## INTS10 tandem affinity purification from human HEK293 Flp-In cells compared with a GFP control

Integrator is a large multi-subunit complex that binds RNA polymerase II. It processes the 3' ends of small nuclear RNAs and controls promoter-proximal pausing and early termination of transcription. Here, tagged INTS10 was expressed in HEK293 Flp-In cells and purified in two steps using StrepII and calmodulin-binding peptide tags. Co-purifying proteins were compared with a matched purification from cells expressing tagged GFP.

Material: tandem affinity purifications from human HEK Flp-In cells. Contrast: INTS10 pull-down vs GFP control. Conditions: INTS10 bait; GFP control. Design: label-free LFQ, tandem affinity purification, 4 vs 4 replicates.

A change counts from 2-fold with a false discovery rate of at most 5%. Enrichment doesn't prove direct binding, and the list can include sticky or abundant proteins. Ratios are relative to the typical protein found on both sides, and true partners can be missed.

Of 255 proteins compared, 21 were enriched.

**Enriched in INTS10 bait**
INTS13 [Q9NVM9]: 4500x, 4/4 agree; INTS10 [Q9NVR2]: 810x, 4/4 agree; ANP32A [P39687]: 110x, 4/4 agree; INTS15 [Q96N11]: 110x, 4/4 agree; KPNA6 [O60684]: 31x, 4/4 agree.

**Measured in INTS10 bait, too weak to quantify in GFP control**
INTS14 [Q96SY0]: 4/4 replicates; KPNA1 [P52294]: 4/4 replicates; INTS1 [Q8N201]: 4/4 replicates; INTS8 [Q75QN2]: 4/4 replicates; INTS12 [Q96CB8]: 4/4 replicates; INTS4 [Q96HW7]: 4/4 replicates; INTS5 [Q6P9B9]: 4/4 replicates; INTS7 [Q9NVH2]: 4/4 replicates; INTS6 [Q9UL03]: 4/4 replicates; INTS11 [Q5TA45]: 4/4 replicates; ZNF609 [O15014]: 4/4 replicates; POLR2H [P52434]: 4/4 replicates; ICE2 [Q659A1]: 4/4 replicates; SNRPD3 [P62318]: 4/4 replicates; PPP2R1B [P30154]: 4/4 replicates; POLR2A [P24928]: 4/4 replicates.

Besides its partners in the INTS10-13-14-15 module, the bait pulled down most core Integrator subunits, including the INTS11 endonuclease and the subunits INTS1, INTS4, INTS5, INTS6, INTS7, INTS8 and INTS12. Importin alpha proteins KPNA6 and KPNA1 and the acidic nuclear protein ANP32A were also enriched, as was ZNF609.